# Proteins in endosome-enriched membrane fractions of wild-type human Saos-2 osteosarcoma cells [1-364 of 1093]

Saos-2 is a human osteosarcoma cell line with osteoblast-like features. The cells were gently homogenized and fractionated by ultracentrifugation to obtain endosome-enriched membrane fractions. These cells express uPARAP (encoded by MRC2), a collagen-binding endocytic receptor of the mannose receptor family.

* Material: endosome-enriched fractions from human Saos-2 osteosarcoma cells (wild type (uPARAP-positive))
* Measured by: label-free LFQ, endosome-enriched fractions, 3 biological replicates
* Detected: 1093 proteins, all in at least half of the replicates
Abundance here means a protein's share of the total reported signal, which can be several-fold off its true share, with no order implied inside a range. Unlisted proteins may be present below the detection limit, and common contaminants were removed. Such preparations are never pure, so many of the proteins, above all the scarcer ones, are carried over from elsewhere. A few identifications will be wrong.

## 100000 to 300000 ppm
symbol	protein_name	annotated_in
Anxa2	Annexin A2	secreted and extracellular space

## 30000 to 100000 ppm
gene	protein	annotated_in
Actg1	Actin, cytoplasmic 2	cytoplasm and cytoskeleton

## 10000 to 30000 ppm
gene	protein_name	annotated_in
Actn4	Alpha-actinin-4	nucleus and cytoplasm
Alpl	Alkaline phosphatase, tissue-nonspecific isozyme	cell membrane and extracellular vesicle membrane
Anxa1	Annexin A1	nucleus and cytoplasm
Anxa5	Annexin A5	
Atp1a1	Sodium/potassium-transporting ATPase subunit alpha-1	cell membrane and basolateral cell membrane
Flna	Filamin-A	cytoplasm and cell cortex
Hsp90b1	Endoplasmin	endoplasmic reticulum and sarcoplasmic reticulum lumen
Hspa5	Endoplasmic reticulum chaperone BiP	endoplasmic reticulum and melanosome
Msn	Moesin	cell membrane and cytoplasm
Myh9	Myosin-9	cytoplasm and cytoskeleton
P4hb	Protein disulfide-isomerase	endoplasmic reticulum and melanosome
Slc25a5	ADP/ATP translocase 2	mitochondrion and membrane
Tubb5	Tubulin beta-5 chain	cytoplasm and cytoskeleton

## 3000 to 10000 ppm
gene	protein_name	annotated_in
Actc1/Acta1	Actin, alpha cardiac muscle 1	cytoplasm and cytoskeleton
Anxa6	Annexin A6	cytoplasm and melanosome
Atp2a2	Sarcoplasmic/endoplasmic reticulum calcium ATPase 2	endoplasmic reticulum and sarcoplasmic reticulum membrane
Atp5f1a	ATP synthase F(1) complex subunit alpha, mitochondrial	mitochondrion and cell membrane
Atp5f1b	ATP synthase F(1) complex catalytic subunit beta, mitochondrial	mitochondrion
Calr	Calreticulin	endoplasmic reticulum and cytoplasm
Cfl1	Cofilin-1	nucleus and cytoplasm
Cltc	Clathrin heavy chain 1	cytoplasmic vesicle membrane and membrane
Dysf	Dysferlin	cell membrane and sarcolemma
Ece1	Endothelin-converting enzyme 1	cell membrane
Eef1a1	Elongation factor 1-alpha 1	cytoplasm and nucleus
Eno1	Alpha-enolase	cytoplasm and cell membrane
Epha2	Ephrin type-A receptor 2	cell membrane and cell projection
Ganab	Neutral alpha-glucosidase AB	endoplasmic reticulum and Golgi
Gapdh	Glyceraldehyde-3-phosphate dehydrogenase	cytoplasm and cytosol
Glg1	Golgi apparatus protein 1	cell membrane and Golgi
Gnai2	Guanine nucleotide-binding protein G(i) subunit alpha-2	cytoplasm and cytoskeleton
Gnb1	Guanine nucleotide-binding protein G(I)/G(S)/G(T) subunit beta-1	
Gnb2	Guanine nucleotide-binding protein G(I)/G(S)/G(T) subunit beta-2	cytoplasm and perinuclear region
Hsp90ab1	Heat shock protein HSP 90-beta	cytoplasm and melanosome
Hspa8	Heat shock cognate 71 kDa protein	cytoplasm and melanosome
Hspd1	60 kDa heat shock protein, mitochondrial	mitochondrion
Itgb1	Integrin beta-1	cell membrane and cell projection
Mme	Neprilysin	cell membrane
Mrc2	C-type mannose receptor 2	membrane
Myo1b	Unconventional myosin-Ib	
Myof	Myoferlin	cell membrane and nucleus
Pdia3	Protein disulfide-isomerase A3	endoplasmic reticulum and melanosome
Pdia4	Protein disulfide-isomerase A4	endoplasmic reticulum and melanosome
Pdia6	Protein disulfide-isomerase A6	endoplasmic reticulum and cell membrane
Ppib	Peptidyl-prolyl cis-trans isomerase B	endoplasmic reticulum and melanosome
Prkca	Protein kinase C alpha type	cytoplasm and cell membrane
Rab1a	Ras-related protein Rab-1A	Golgi and endoplasmic reticulum
Rab7a	Ras-related protein Rab-7a	cytoplasmic vesicle and phagosome membrane
Rap1b	Ras-related protein Rap-1b	cell membrane and cytoplasm
Rpn1	Dolichyl-diphosphooligosaccharide--protein glycosyltransferase subunit 1	endoplasmic reticulum
Rps27a/Uba52/Ubb/…	Ubiquitin-ribosomal protein eS31 fusion protein	cytoplasm and nucleus
Slc3a2	Amino acid transporter heavy chain SLC3A2	apical cell membrane and cell membrane
Tpm1	Tropomyosin alpha-1 chain	cytoplasm and cytoskeleton
Tuba1b	Tubulin alpha-1B chain	cytoplasm and cytoskeleton
Vcp	Transitional endoplasmic reticulum ATPase	cytoplasm and cytosol
Vdac1	Non-selective voltage-gated ion channel VDAC1	mitochondrion and cell membrane
Vdac2	Non-selective voltage-gated ion channel VDAC2	mitochondrion and membrane
Vta1	Vacuolar protein sorting-associated protein VTA1 homolog	cytoplasm and endosome membrane

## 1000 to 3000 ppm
gene	protein_name	annotated_in
Actn1	Alpha-actinin-1	cytoplasm and cytoskeleton
Actr3	Actin-related protein 3	cytoplasm and cytoskeleton
Adam10	Disintegrin and metalloproteinase domain-containing protein 10	cell membrane and Golgi
Aldoa	Fructose-bisphosphate aldolase A	cytoplasm and myofibril
Anxa4	Annexin A4	zymogen granule membrane
Anxa7	Annexin A7	
Ap2a1	AP-2 complex subunit alpha-1	cell membrane and membrane
Apmap	Adipocyte plasma membrane-associated protein	membrane
Atp1a3	Sodium/potassium-transporting ATPase subunit alpha-3	cell membrane
Atp1b1	Sodium/potassium-transporting ATPase subunit beta-1	cell membrane and apical cell membrane
Atp2b1	Plasma membrane calcium-transporting ATPase 1	cell membrane and basolateral cell membrane
Calm3/Calm2/Calm1	Calmodulin-3	cytoplasm and cytoskeleton
Calu	Calumenin	endoplasmic reticulum and Golgi
Canx	Calnexin	endoplasmic reticulum and mitochondrion
Cav1	Caveolin-1	Golgi and cell membrane
Ccdc47	PAT complex subunit CCDC47	endoplasmic reticulum and rough endoplasmic reticulum membrane
Cdc42	Cell division control protein 42 homolog	cell membrane and midbody
Cfl2	Cofilin-2	nucleus and cytoplasm
Ckap4	Cytoskeleton-associated protein 4	endoplasmic reticulum and cell membrane
Cnn3	Calponin-3	
Col1a1	Collagen alpha-1(I) chain	secreted and extracellular space
Coro1c	Coronin-1C	cell membrane and cell projection
Ctnna1	Catenin alpha-1	cytoplasm and cytoskeleton
Ctnnb1	Catenin beta-1	cytoplasm and nucleus
Ctnnd1	Catenin delta-1	cell junction and adherens junction
Ctsd	Cathepsin D	lysosome and melanosome
Ddost	Dolichyl-diphosphooligosaccharide--protein glycosyltransferase 48 kDa subunit	endoplasmic reticulum
Eef2	Elongation factor 2	cytoplasm and nucleus
Emc1	ER membrane protein complex subunit 1	endoplasmic reticulum
Erp29	Endoplasmic reticulum resident protein 29	endoplasmic reticulum and melanosome
Esyt1	Extended synaptotagmin-1	endoplasmic reticulum and cell membrane
Ezr	Ezrin	apical cell membrane and cell projection
Flnb	Filamin-B	cytoplasm and cell cortex
Flnc	Filamin-C	cytoplasm and membrane
Flot1	Flotillin-1	cell membrane and endosome
Flot2	Flotillin-2	cell membrane and membrane
Gna13	Guanine nucleotide-binding protein subunit alpha-13	membrane and melanosome
Gnaq	Guanine nucleotide-binding protein G(q) subunit alpha	cell membrane and Golgi
Gnas	Guanine nucleotide-binding protein G(s) subunit alpha isoforms short	cell membrane
H2-K1/H2-D1	H-2 class I histocompatibility antigen, K-D alpha chain	membrane
H4c1	Histone H4	nucleus and chromosome
Hsp90aa1	Heat shock protein HSP 90-alpha	nucleus and cytoplasm
Hspa9	Stress-70 protein, mitochondrial	mitochondrion and nucleus
Hyou1	Hypoxia up-regulated protein 1	endoplasmic reticulum
Immt	MICOS complex subunit Mic60	mitochondrion
Iqgap1	Ras GTPase-activating-like protein IQGAP1	cell membrane and nucleus
Itga3	Integrin alpha-3	cell membrane and cell projection
Itgav	Integrin alpha-V	cell membrane and cell junction
Itgb5	Integrin beta-5	cell membrane
Ldhb	L-lactate dehydrogenase B chain	cytoplasm and mitochondrion
Lman2	Vesicular integral-membrane protein VIP36	Golgi
Lmna	Prelamin-A/C	nucleus and nucleoplasm
Lrp1	Prolow-density lipoprotein receptor-related protein 1	cell membrane and membrane
Mdh2	Malate dehydrogenase, mitochondrial	mitochondrion
Myl6	Myosin light polypeptide 6	
Nsf	Vesicle-fusing ATPase	cytoplasm
P4ha1	Prolyl 4-hydroxylase subunit alpha-1	endoplasmic reticulum
Pdcd6ip	Programmed cell death 6-interacting protein	cytoplasm and cytosol
Pgk1	Phosphoglycerate kinase 1	cytoplasm and cytosol
Pgrmc2	Membrane-associated progesterone receptor component 2	membrane and nucleus
Phb1	Prohibitin 1	mitochondrion and nucleus
Phb2	Prohibitin-2	mitochondrion and cytoplasm
Pkm	Pyruvate kinase PKM	cytoplasm and nucleus
Plod2	Procollagen-lysine,2-oxoglutarate 5-dioxygenase 2	rough endoplasmic reticulum membrane
Ppia	Peptidyl-prolyl cis-trans isomerase A	cytoplasm and secreted
Prdx1	Peroxiredoxin-1	cytoplasm
Prdx4	Peroxiredoxin-4	cytoplasm and endoplasmic reticulum
Rab10	Ras-related protein Rab-10	cytoplasmic vesicle membrane and Golgi
Rab11b	Ras-related protein Rab-11B	recycling endosome membrane and cytoplasmic vesicle
Rab14	Ras-related protein Rab-14	recycling endosome and early endosome membrane
Rab6a	Ras-related protein Rab-6A	Golgi and cytoplasmic vesicle
Rac1/Rac3	Ras-related C3 botulinum toxin substrate 1	cell membrane and melanosome
Rap2b	Ras-related protein Rap-2b	recycling endosome membrane
Rhoa	Transforming protein RhoA	cell membrane and cytoplasm
Rpn2	Dolichyl-diphosphooligosaccharide--protein glycosyltransferase subunit 2	endoplasmic reticulum
Rtn4	Reticulon-4	endoplasmic reticulum and cell membrane
S100a10	Protein S100-A10	
S100a11	Protein S100-A11	cytoplasm and nucleus
Sec61a1	Protein transport protein Sec61 subunit alpha isoform 1	endoplasmic reticulum
Slc1a5	Neutral amino acid transporter B(0)	cell membrane and melanosome
Slc25a3	Solute carrier family 25 member 3	mitochondrion
Slc25a4	ADP/ATP translocase 1	mitochondrion and membrane
Srprb	Signal recognition particle receptor subunit beta	endoplasmic reticulum
Steap3	Metalloreductase STEAP3	endosome membrane
Stt3a	Dolichyl-diphosphooligosaccharide--protein glycosyltransferase subunit STT3A	endoplasmic reticulum
Surf4	Surfeit locus protein 4	endoplasmic reticulum and Golgi
Tfrc	Transferrin receptor protein 1	cell membrane and melanosome
Tln1	Talin-1	cell projection and ruffle membrane
Tm9sf2	Transmembrane 9 superfamily member 2	endosome membrane and Golgi
Tmed9	Transmembrane emp24 domain-containing protein 9	endoplasmic reticulum and Golgi
Tpi1	Triosephosphate isomerase	cytoplasm
Tpm3	Tropomyosin alpha-3 chain	cytoplasm and cytoskeleton
Txndc5	Thioredoxin domain-containing protein 5	endoplasmic reticulum
Vcl	Vinculin	cell membrane and cell junction
Vdac3	Non-selective voltage-gated ion channel VDAC3	mitochondrion and membrane
Vim	Vimentin	cytoplasm and cytoskeleton
Wdr1	WD repeat-containing protein 1	cytoplasm and cytoskeleton
Ywhae	14-3-3 protein epsilon	nucleus and cytoplasm
Ywhaz	14-3-3 protein zeta/delta	cytoplasm and melanosome

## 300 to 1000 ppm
symbol	protein_name	annotated_in
Abcc1	Multidrug resistance-associated protein 1	cell membrane and basolateral cell membrane
Abcd3	ATP-binding cassette sub-family D member 3	peroxisome
Abhd12	Lysophosphatidylserine lipase ABHD12	endoplasmic reticulum and mitochondrion
Acsl3	Fatty acid CoA ligase Acsl3	mitochondrion and peroxisome
Actr2	Actin-related protein 2	cytoplasm and cytoskeleton
Adgrl2	Adhesion G protein-coupled receptor L2	postsynaptic cell membrane
Agps	Alkyldihydroxyacetonephosphate synthase, peroxisomal	peroxisome
Ahcy	Adenosylhomocysteinase	cytoplasm and melanosome
Anxa11	Annexin A11	cytoplasm and melanosome
Ap2b1	AP-2 complex subunit beta	cell membrane and membrane
Ap2m1	AP-2 complex subunit mu	cell membrane and membrane
Arf1/Arf3/Arf2	ADP-ribosylation factor 1	Golgi and synapse
Arl6ip1	ADP-ribosylation factor-like protein 6-interacting protein 1	endomembrane system and endoplasmic reticulum
Arl8b	ADP-ribosylation factor-like protein 8B	late endosome membrane and lysosome
Arpc1b	Actin-related protein 2/3 complex subunit 1B	cytoplasm and cytoskeleton
Arpc2	Actin-related protein 2/3 complex subunit 2	cytoplasm and cytoskeleton
Arpc4	Actin-related protein 2/3 complex subunit 4	cytoplasm and cytoskeleton
Atad3a	ATPase family AAA domain-containing protein 3A	mitochondrion
Atg9a	Autophagy-related protein 9A	preautophagosomal structure membrane and cytoplasmic vesicle
Atl2	Atlastin-2	endoplasmic reticulum
Atp2c1	Calcium-transporting ATPase type 2C member 1	Golgi
Atp5pd	ATP synthase peripheral stalk subunit d, mitochondrial	mitochondrion
Atp5po	ATP synthase peripheral stalk subunit OSCP, mitochondrial	mitochondrion
Atp6v0a1	V-type proton ATPase 116 kDa subunit a 1	cytoplasmic vesicle and clathrin-coated vesicle membrane
Atp6v0d1	V-type proton ATPase subunit d 1	membrane and lysosome
Atp6v1a	V-type proton ATPase catalytic subunit A	cytoplasm and cytosol
Bcap31	B-cell receptor-associated protein 31	endoplasmic reticulum
Cacna2d1	Voltage-dependent calcium channel subunit alpha-2/delta-1	membrane and cell membrane
Cadm1	Cell adhesion molecule 1	cell membrane and synaptic cell membrane
Cand1	Cullin-associated NEDD8-dissociated protein 1	cytoplasm and nucleus
Capzb	F-actin-capping protein subunit beta	cytoplasm and cytoskeleton
Cask	Peripheral plasma membrane protein CASK	nucleus and cytoplasm
Ccn1	CCN family member 1	secreted
Cct2	T-complex protein 1 subunit beta	cytoplasm
Cct3	T-complex protein 1 subunit gamma	cytoplasm
Cct4	T-complex protein 1 subunit delta	cytoplasm and melanosome
Cct6a	T-complex protein 1 subunit zeta	cytoplasm
Cct7	T-complex protein 1 subunit eta	cytoplasm
Cct8	T-complex protein 1 subunit theta	cytoplasm and cytoskeleton
Cd151	CD151 antigen	cell membrane
Chmp4b	Charged multivesicular body protein 4b	cytoplasm and cytosol
Chp1	Calcineurin B homologous protein 1	nucleus and cytoplasm
Clptm1	Putative lipid scramblase CLPTM1	membrane
Col12a1	Collagen alpha-1(XII) chain	secreted and extracellular space
Col5a1	Collagen alpha-1(V) chain	secreted and extracellular space
Col6a1	Collagen alpha-1(VI) chain	secreted and extracellular space
Col6a2	Collagen alpha-2(VI) chain	secreted and extracellular space
Copb2	Coatomer subunit beta'	cytoplasm and cytosol
Cox4i1	Cytochrome c oxidase subunit 4 isoform 1, mitochondrial	mitochondrion
Cox5a	Cytochrome c oxidase subunit 5A, mitochondrial	mitochondrion
Cpm	Carboxypeptidase M	cell membrane
Cpne1	Copine-1	nucleus and cytoplasm
Cpne3	Copine-3	nucleus and cytoplasm
Cyb5b	Cytochrome b5 type B	mitochondrion
Cyb5r3	NADH-cytochrome b5 reductase 3	endoplasmic reticulum and mitochondrion
Cyc1	Cytochrome c1, heme protein, mitochondrial	mitochondrion
Dad1	Dolichyl-diphosphooligosaccharide--protein glycosyltransferase subunit DAD1	endoplasmic reticulum
Ddx5	Probable ATP-dependent RNA helicase DDX5	nucleus and nucleolus
Dhcr24	Delta(24)-sterol reductase	endoplasmic reticulum and Golgi
Dlat	Dihydrolipoyllysine-residue acetyltransferase component of pyruvate dehydrogenase complex, mitochondrial	mitochondrion
Dnajb11	DnaJ homolog subfamily B member 11	endoplasmic reticulum
Dnajc3	DnaJ homolog subfamily C member 3	endoplasmic reticulum
Dnajc5	DnaJ homolog subfamily C member 5	cytoplasm and cytosol
Dpm1	Dolichol-phosphate mannosyltransferase subunit 1	endoplasmic reticulum
Dstn	Destrin	
Dync1h1	Cytoplasmic dynein 1 heavy chain 1	cytoplasm and cytoskeleton
Edil3	EGF-like repeat and discoidin I-like domain-containing protein 3	secreted
Eef1g	Elongation factor 1-gamma	
Ehd4	EH domain-containing protein 4	early endosome membrane and recycling endosome membrane
Eif4a1	Eukaryotic initiation factor 4A-I	cytoplasm and perinuclear region
Epb41l2	Band 4.1-like protein 2	cytoplasm and cytoskeleton
Ephb2	Ephrin type-B receptor 2	cell membrane and cell projection
Ergic1	Endoplasmic reticulum-Golgi intermediate compartment protein 1	endoplasmic reticulum and Golgi
Erlin1	Erlin-1	endoplasmic reticulum
Ero1a	ERO1-like protein alpha	endoplasmic reticulum and Golgi
Erp44	Endoplasmic reticulum resident protein 44	endoplasmic reticulum
Esyt2	Extended synaptotagmin-2	cell membrane and endoplasmic reticulum
Fam3c	Protein FAM3C	secreted and cytoplasmic vesicle
Fermt2	Fermitin family homolog 2	cytoplasm and cell cortex
Galnt2	Polypeptide N-acetylgalactosaminyltransferase 2	Golgi and secreted
Gba1	Lysosomal acid glucosylceramidase	lysosome
Gja1	Gap junction alpha-1 protein	cell membrane and cell junction
Gna11	Guanine nucleotide-binding protein subunit alpha-11	cell membrane and cytoplasm
Gnai1	Guanine nucleotide-binding protein G(i) subunit alpha-1	nucleus and cytoplasm
Gnai3	Guanine nucleotide-binding protein G(i) subunit alpha-3	cytoplasm and cell membrane
Gnb4	Guanine nucleotide-binding protein subunit beta-4	
Golim4	Golgi integral membrane protein 4	Golgi and endosome membrane
Gpd2	Glycerol-3-phosphate dehydrogenase, mitochondrial	mitochondrion
Gpi	Glucose-6-phosphate isomerase	cytoplasm and secreted
Hist1h2ap/Hist1h2ao/Hist1h2an/…	Histone H2A type 1-P	nucleus and chromosome
Hist1h2bp/H2bc12/H2bc4/…	Histone H2B type 1-P	nucleus and chromosome
Hm13	Signal peptide peptidase	endoplasmic reticulum and membrane
Hmgb1	High mobility group protein B1	nucleus and cytoplasm
Hnrnpc	Heterogeneous nuclear ribonucleoproteins C1/C2	nucleus
Hs2st1	Heparan sulfate 2-O-sulfotransferase 1	Golgi
Hsd17b4	Peroxisomal multifunctional enzyme type 2	peroxisome
Hspa1a/Hspa1b	Heat shock 70 kDa protein 1A	cytoplasm and nucleus
Hspe1	10 kDa heat shock protein, mitochondrial	mitochondrion
Igf1r	Insulin-like growth factor 1 receptor	cell membrane
Itga5	Integrin alpha-5	cell membrane and cell junction
Kdelr1	ER lumen protein-retaining receptor 1	Golgi and cytoplasmic vesicle
Kpnb1	Importin subunit beta-1	cytoplasm and nucleus
Ldha	L-lactate dehydrogenase A chain	cytoplasm
Lin7c	Protein lin-7 homolog C	cell membrane and basolateral cell membrane
Lman1	Protein ERGIC-53	endoplasmic reticulum and Golgi
Lnpep	Leucyl-cystinyl aminopeptidase	cell membrane and endomembrane system
Lrrc59	Leucine-rich repeat-containing protein 59	microsome membrane and endoplasmic reticulum
Lrrc8a	Volume-regulated anion channel subunit LRRC8A	cell membrane and lysosome
M6pr	Cation-dependent mannose-6-phosphate receptor	lysosome
Mdh1	Malate dehydrogenase, cytoplasmic	cytoplasm and cytosol
Mmp14	Matrix metalloproteinase-14	cell membrane and melanosome
Mogs	Mannosyl-oligosaccharide glucosidase	endoplasmic reticulum
Mtco2	Cytochrome c oxidase subunit 2	mitochondrion
Myh10	Myosin-10	cell projection and lamellipodium
Myl12b	Myosin regulatory light chain 12B	
Myo1c	Unconventional myosin-Ic	cytoplasm and nucleus
Nap1l1	Nucleosome assembly protein 1-like 1	nucleus and cytoplasm
Napa	Alpha-soluble NSF attachment protein	cell membrane
Napg	Gamma-soluble NSF attachment protein	membrane and Golgi
Ncam1	Neural cell adhesion molecule 1	cell membrane
Ndufs1	NADH-ubiquinone oxidoreductase 75 kDa subunit, mitochondrial	mitochondrion
Nme2	Nucleoside diphosphate kinase B	cytoplasm and cell projection
Nnt	NAD(P) transhydrogenase, mitochondrial	mitochondrion
Nomo1	BOS complex subunit NOMO1	endoplasmic reticulum
Nptn	Neuroplastin	cell membrane and postsynaptic density
Nras	GTPase NRas	cell membrane and Golgi
Nt5e	5'-nucleotidase	cell membrane
Nucb1	Nucleobindin-1	Golgi and cytoplasm
Opa1	Dynamin-like GTPase OPA1, mitochondrial	mitochondrion
P4ha2	Prolyl 4-hydroxylase subunit alpha-2	endoplasmic reticulum
Paics	Bifunctional phosphoribosylaminoimidazole carboxylase/phosphoribosylaminoimidazole succinocarboxamide synthetase	
Pdcd6	Programmed cell death protein 6	endoplasmic reticulum and cytoplasmic vesicle
Pgam1	Phosphoglycerate mutase 1	
Pgd	6-phosphogluconate dehydrogenase, decarboxylating	cytoplasm
Pgrmc1	Membrane-associated progesterone receptor component 1	microsome membrane and endoplasmic reticulum
Phgdh	D-3-phosphoglycerate dehydrogenase	
Pigt	GPI-anchor transamidase component PIGT	endoplasmic reticulum
Plod1	Procollagen-lysine,2-oxoglutarate 5-dioxygenase 1	rough endoplasmic reticulum membrane
Plod3	Multifunctional procollagen lysine hydroxylase and glycosyltransferase LH3	rough endoplasmic reticulum and endoplasmic reticulum
Pls3	Plastin-3	cytoplasm
Pofut1	GDP-fucose protein O-fucosyltransferase 1	endoplasmic reticulum
Ppp1cb	Serine/threonine-protein phosphatase PP1-beta catalytic subunit	cytoplasm and nucleus
Ppp2r1a	Serine/threonine-protein phosphatase 2A 65 kDa regulatory subunit A alpha isoform	cytoplasm and nucleus
Rab18	Ras-related protein Rab-18	endoplasmic reticulum and Golgi
Rab1b	Ras-related protein Rab-1B	cytoplasm and membrane
Rab21	Ras-related protein Rab-21	endoplasmic reticulum and Golgi
Rab2a	Ras-related protein Rab-2A	endoplasmic reticulum and melanosome
Rab35	Ras-related protein Rab-35	cell membrane and membrane
Rab5c	Ras-related protein Rab-5C	cell membrane and early endosome membrane
Rala	Ras-related protein Ral-A	cell membrane and cleavage furrow
Ran	GTP-binding nuclear protein Ran	nucleus and cytoplasm
Rdx	Radixin	cell membrane and cytoplasm
Rpl10/Rpl10l	Large ribosomal subunit protein uL16	cytoplasm
Rpl10a	Large ribosomal subunit protein uL1	cytoplasm
Rpl12	Large ribosomal subunit protein uL11	cytoplasm
Rpl27	Large ribosomal subunit protein eL27	cytoplasm and cytosol
Rpl3	Large ribosomal subunit protein uL3	nucleus and nucleolus
Rpl4	Large ribosomal subunit protein uL4	cytoplasm
Rpl7a	Large ribosomal subunit protein eL8	cytoplasm
Rplp0	Large ribosomal subunit protein uL10	nucleus and cytoplasm
Rps3	Small ribosomal subunit protein uS3	cytoplasm and nucleus
Rps3a	Small ribosomal subunit protein eS1	cytoplasm and nucleus
Rpsa	Small ribosomal subunit protein uS2	cell membrane and cytoplasm
Rras2	Ras-related protein R-Ras2	cell membrane and Golgi
Rtn3	Reticulon-3	endoplasmic reticulum and Golgi
Scamp3	Secretory carrier-associated membrane protein 3	membrane
Scarb2	Lysosome membrane protein 2	lysosome
Scp2	Sterol carrier protein 2	cytoplasm and peroxisome
Scrib	Protein scribble homolog	cell membrane and cell junction
Sec11a	Signal peptidase complex catalytic subunit SEC11A	endoplasmic reticulum
Sec22b	Vesicle-trafficking protein SEC22b	endoplasmic reticulum and Golgi
Sec63	Translocation protein SEC63 homolog	endoplasmic reticulum
Sfxn3	Sideroflexin-3	mitochondrion
Slc25a11	Mitochondrial 2-oxoglutarate/malate carrier protein	mitochondrion
Slc25a13	Electrogenic aspartate/glutamate antiporter SLC25A13, mitochondrial	mitochondrion
Slc2a1	Solute carrier family 2, facilitated glucose transporter member 1	cell membrane and photoreceptor inner segment
Slc4a7	Sodium bicarbonate cotransporter 3	basolateral cell membrane and apical cell membrane
Spcs2	Signal peptidase complex subunit 2	endoplasmic reticulum
Spcs3	Signal peptidase complex subunit 3	endoplasmic reticulum
Sri	Sorcin	cytoplasm and sarcoplasmic reticulum membrane
Ssr1	Translocon-associated protein subunit alpha	endoplasmic reticulum
Stim1	Stromal interaction molecule 1	cell membrane and endoplasmic reticulum
Stom	Stomatin	cell membrane and cytoplasm
Stt3b	Dolichyl-diphosphooligosaccharide--protein glycosyltransferase subunit STT3B	endoplasmic reticulum
Stx12	Syntaxin-12	endosome membrane and Golgi
Tagln2	Transgelin-2	
Tcp1	T-complex protein 1 subunit alpha	cytoplasm and cytosol
Tecr	Very-long-chain enoyl-CoA reductase	endoplasmic reticulum
Tkt	Transketolase	
Tm9sf3	Transmembrane 9 superfamily member 3	membrane
Tmed10	Transmembrane emp24 domain-containing protein 10	endoplasmic reticulum and Golgi
Tmed2	Transmembrane emp24 domain-containing protein 2	cytoplasmic vesicle membrane and cytoplasmic vesicle
Tmem43	Transmembrane protein 43	endoplasmic reticulum and nucleus
Tomm40	Mitochondrial import receptor subunit TOM40 homolog	mitochondrion
Tpm4	Tropomyosin alpha-4 chain	cytoplasm and cytoskeleton
Tubb4b/Tubb4a	Tubulin beta-4B chain	cytoplasm and cytoskeleton
Uba1	Ubiquitin-like modifier-activating enzyme 1	cytoplasm and mitochondrion
Uchl1	Ubiquitin carboxyl-terminal hydrolase isozyme L1	cytoplasm and endoplasmic reticulum
Uggt1	UDP-glucose:glycoprotein glucosyltransferase 1	endoplasmic reticulum
Ugp2	UTP--glucose-1-phosphate uridylyltransferase	cytoplasm
Uqcrc1	Cytochrome b-c1 complex subunit 1, mitochondrial	mitochondrion
Uqcrc2	Cytochrome b-c1 complex subunit 2, mitochondrial	mitochondrion
Vamp3	Vesicle-associated membrane protein 3	early endosome membrane and recycling endosome membrane
Xpr1	Solute carrier family 53 member 1	cell membrane
Ywhag	14-3-3 protein gamma	cytoplasm and cytosol
Ywhaq	14-3-3 protein theta	cytoplasm

Annexins A2, A5, A1 and A6 rank near the top, alongside clathrin heavy chain, Rab7a, VTA1 and uPARAP itself, consistent with endocytic membranes. The fraction is crude, with abundant endoplasmic reticulum chaperones (BiP, endoplasmin, protein disulfide-isomerases) and mitochondrial proteins such as ATP synthase subunits and VDACs. Tissue-nonspecific alkaline phosphatase, an osteoblast marker, is among the most abundant proteins, which fits the bone-forming character of this line. Values are each protein's share of the total signal, not absolute amounts. The three replicates are parallel cultures of a single cell line.